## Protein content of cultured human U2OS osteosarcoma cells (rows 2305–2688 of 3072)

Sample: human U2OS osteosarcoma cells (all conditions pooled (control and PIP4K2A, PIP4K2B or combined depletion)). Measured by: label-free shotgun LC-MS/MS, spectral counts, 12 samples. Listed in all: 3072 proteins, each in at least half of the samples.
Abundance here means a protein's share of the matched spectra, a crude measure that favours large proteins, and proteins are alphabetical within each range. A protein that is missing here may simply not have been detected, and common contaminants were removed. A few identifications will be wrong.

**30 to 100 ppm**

- ABHD12
- ACTR10
- ADD3
- ADI1
- ADNP
- AFDN
- AFG2A
- AIDA
- AK3
- AKR1C1
- ALDH16A1
- ALDH4A1
- ALKBH5
- AP2S1
- APOBEC3C
- ARF5
- ARHGAP29
- ARID1A
- ARIH1
- ARMC6
- ARSA
- ASL
- ATP1B1
- ATP5MK
- AUP1
- B2M
- BCL10
- BRK1
- C11orf68
- CA2
- CAMK2G
- CASP3
- CCDC43
- CCDC86
- CD2BP2
- CD9
- CDK4
- CDK7
- CDKAL1
- CDS2
- CERS2
- CETN2
- CHID1
- CHML
- CHMP2B
- CHMP3
- CHMP4A
- CHMP6
- CIAPIN1
- CIP2A
- CLPP
- CLPTM1L
- CMAS
- CNBP
- CNOT3
- CNP
- CNPY3
- COL12A1
- COL1A1
- COMMD1
- COMMD10
- COMMD3
- COMMD6
- COPG2
- COPS7A
- COX20
- CPSF2
- CRLF3
- CSNK1A1
- CTR9
- CTSC
- CYTH3
- DAB2
- DBR1
- DBT
- DCAF1
- DCTN4
- DCTN5
- DDX31
- DDX55
- DHX40
- DHX57
- DLG1
- DNAH6
- DNAJB2
- DNAJB4
- DOHH
- DSTN
- DUSP12
- ECI2
- EIF2D
- EIF4E2
- EIF4EBP1
- ELMO2
- ELP2
- EMC3
- ENY2
- EP400
- ERBIN
- ESF1
- ETHE1
- EXOC6B
- EXOSC1
- EXOSC6
- EXOSC8
- FADD
- FAM114A1
- FANCD2
- FHOD1
- FKBP15
- FKBP9
- FLAD1
- FRG1
- FRYL
- FTH1
- FUCA1
- GALNT7
- GATD3
- GCLC
- GCSH
- GHITM
- GID8
- GINS3
- GINS4
- GLRX5
- GLYR1
- GNAS
- GNE
- GON7
- GOPC
- GOSR1
- GTF2A1
- GTF2B
- GTF3C3
- GYG1
- HDAC7
- HEATR6
- HERC4
- HMCES
- HMGN5
- HPCAL1
- HPF1
- HS1BP3
- HTRA2
- IFIT5
- INPPL1
- INTS9
- ITGA2
- IVD
- KAT7
- KDM3B
- KHDRBS3
- KIF1A
- KIF22
- KIFBP
- KRI1
- KRR1
- LAMB1
- LAMP2
- LAMTOR2
- LANCL2
- LEMD2
- LGALS3BP
- LMCD1
- LRP1
- LSG1
- LZTFL1
- MAGEA1
- MAP1A
- MAP2K2
- MAX
- MCAM
- MCMBP
- MDC1
- MIEN1
- MLF2
- MNAT1
- MON2
- MPDU1
- MPRIP
- MRPL14
- MRPL16
- MRPL40
- MRPL47
- MRPL58
- MRPS17
- MRPS25
- MRPS28
- MT-ND1
- MTCH1
- MYCBP
- MYL6B
- MYO6
- NCBP1
- NCK2
- NCOA5
- NDUFA6
- NDUFB1
- NDUFB10
- NDUFS5
- NEDD4
- NEDD4L
- NEPRO
- NF2
- NFU1
- NOA1
- NOL7
- NOP9
- NT5C
- NT5C3A
- NT5DC1
- NUCB1
- NUP153
- NUSAP1
- NXN
- OGFOD1
- OSBPL10
- OSBPL8
- OSGEP
- PAK1
- PALS1
- PCLAF
- PDCD2
- PDHX
- PDS5B
- PDXDC1
- PFDN4
- PGP
- PIH1D1
- PIK3C2A
- PITPNA
- PITRM1
- PKN2
- PLD3
- PLS1
- PLXNB2
- PNKP
- PODXL
- POLD2
- POLR1F
- POLR2G
- POLR2J
- POLR2M
- PPAN
- PPCS
- PPIC
- PPIL2
- PPIL3
- PPP1R12A
- PRCC
- PRKAR2B
- PROCR
- PRP4K
- PRPS1
- PSMD10
- PSME3IP1
- PSMF1
- PTRHD1
- PUM2
- QKI
- QRICH1
- RAB11FIP1
- RAB21
- RAB31
- RAB32
- RAB5A
- RABL6
- RAMAC
- RAP2B
- RBFOX2
- RBM15
- RBM26
- RBM28
- RBM34
- RCOR1
- RER1
- RFC3
- RHEB
- RIDA
- RIN1
- RINT1
- RNF25
- RNF40
- ROCK1
- RPE
- RPP40
- RPS29
- RRP1
- RRP7A
- RRP8
- RTF2
- S100A4
- SAFB2
- SAMD9
- SAMM50
- SCYL2
- SDF2
- SDF4
- SEC61B
- SEC61G
- SEPTIN5
- SERPINB8
- SF3B6
- SLC39A14
- SLX9
- SMARCAD1
- SMARCD2
- SMG8
- SMN1
- SMYD5
- SORBS3
- SPTLC1
- SQLE
- SQSTM1
- SRP19
- SRPK1
- STAM2
- STAT2
- STK24
- STRN4
- STX16
- STX6
- STX8
- SUCLA2
- SUGP2
- TACO1
- TCF25
- TELO2
- TFCP2
- THOC1
- TIA1
- TIMM8A
- TIMP1
- TMED5
- TMEM126A
- TMEM165
- TMEM201
- TMEM245
- TMEM65
- TMTC3
- TNPO2
- TOMM5
- TOR1A
- TP53RK
- TPRKB
- TRAM1
- TRIM21
- TRMT1
- TRMT2A
- TSNAX
- TSPO
- TTN
- TTYH3
- TXN2
- UBA5
- UBE2A
- UBE4A
- UBFD1
- UBTF
- UCHL5
- UFL1
- UQCC2
- UQCRQ
- URI1
- URM1
- USP24
- USP47
- USP48
- UTP18
- UTP3
- VMP1
- VPS18
- VPS25
- VPS4A
- WASHC2A
- WASHC4
- WASHC5
- WDR6
- WDR70
- WNK1
- XAB2
- ZC3H11A
- ZC3HAV1
- ZWILCH